Escherichia coli folE GTP cyclohydrolase 1

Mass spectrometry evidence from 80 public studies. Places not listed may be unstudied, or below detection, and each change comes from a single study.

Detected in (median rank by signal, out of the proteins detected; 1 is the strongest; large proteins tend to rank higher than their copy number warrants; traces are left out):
  cultured cells (Escherichia coli with Piromyces finnis) [no. 330 of 1600 (1 study)]
  cultured cells [no. 460 of 1600 (70 studies, middle half 300 to 670)]
  biofilm [no. 620 of 2100 (2 studies, 560 to 690)]
  cultured cells (Escherichia coli with Escherichia virus T7) [no. 750 of 2700 (1 study)]
  cultured cells (Escherichia coli with Escherichia phage hildybeyeler) [no. 750 of 2400 (1 study)]
  cultured cells (Escherichia coli with Eggerthella lenta) [no. 760 of 1300 (1 study)]
  SNU-C5 cells (Homo sapiens with Escherichia coli) [no. 5700 of 9100 (1 study)]

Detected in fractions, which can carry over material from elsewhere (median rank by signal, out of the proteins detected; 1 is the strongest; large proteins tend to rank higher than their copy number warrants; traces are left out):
  cultured cells, soluble fraction [no. 150 of 2100 (1 study)]
  cultured cells, soluble high molecular weight fraction [no. 170 of 1800 (1 study)]
  cultured cells, insoluble fraction [no. 280 of 2100 (1 study)]
  culture medium (Escherichia phage lambda with Escherichia coli) [no. 240 of 1500 (1 study)]
  cultured cells, protein aggregates [no. 600 of 2400 (1 study)]

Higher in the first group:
  aerobic vs anaerobic growth, wild type, in uropathogenic Escherichia coli CFT073 cells grown in MOPS glucose minimal medium: 4.6x (n=3)
  fur deletion vs wild type, anaerobic growth, in Escherichia coli K-12 MG1655 cells grown in MOPS glucose minimal medium: 1.7x (n=3)
  fur deletion vs wild type, aerobic growth, in Escherichia coli K-12 MG1655 cells grown in MOPS glucose minimal medium: 1.7x (n=3)
  aerobic vs anaerobic growth, wild type, in Escherichia coli K-12 MG1655 cells grown in MOPS glucose minimal medium: 2.8x (n=3)
  hfq deletion vs wild type, in Escherichia coli K-12 MG1655 cells grown in Gutnick minimal medium and nitrogen-starved for 24 h: 4.3x (n=3)
  2,2'-dipyridyl (iron chelation) vs no chelator, in tusA deletion, in Escherichia coli BW25113 cells grown anaerobically in LB with nitrate: 1.6x (n=3)
  EPEC-0 infection (2 h) vs uninfected, in human SNU-C5 colorectal cancer cells: 4x (n=2)
  EPEC-1 TirAA infection (2 h) vs uninfected, in human SNU-C5 colorectal cancer cells: 21x (n=2)

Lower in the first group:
  sdsR deletion vs wild type, in Escherichia coli K-12 MG1655 cells grown in Gutnick minimal medium and nitrogen-starved for 24 h: 1.4x (n=3)
  glucose plus casamino acids vs glucose only, wild type, in Escherichia coli BW25113 cells grown in M9 minimal medium: 6.7x (n=3)
  glucose plus casamino acids vs glucose only, argR deletion, in Escherichia coli BW25113 cells grown in M9 minimal medium: 5.8x (n=3)
  strain LY177 vs strain BW25113, both in glucose, in Escherichia coli cells grown in M9 minimal medium: 1.7x (n=3)
  glucose plus casamino acids vs glucose only, strain LY177, in Escherichia coli cells grown in M9 minimal medium: 3.7x (n=3)

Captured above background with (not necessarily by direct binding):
  PL5 probe enrichment vs DMSO, in probe-labelled proteins enriched from live Escherichia coli K12 ΔpdxJ cells: 3.1x (n=3)
  PL7 probe enrichment vs DMSO, in probe-labelled proteins enriched from live Escherichia coli K12 ΔpdxJ cells: 2.1x (n=3)
  PL8 probe enrichment vs DMSO, in probe-labelled proteins enriched from live Escherichia coli K12 ΔpdxJ cells: 3.6x (n=3)
  PL11 probe enrichment vs DMSO, in probe-labelled proteins enriched from live Escherichia coli K12 ΔpdxJ cells: 3.6x (n=3)
  DXPS-ABP 1 adduct pull-down vs biotin control, in pull-downs from Escherichia coli MG1655 lysate with immobilized DXPS-ABP 1 adducts: 2.5x (n=3, technical repeats)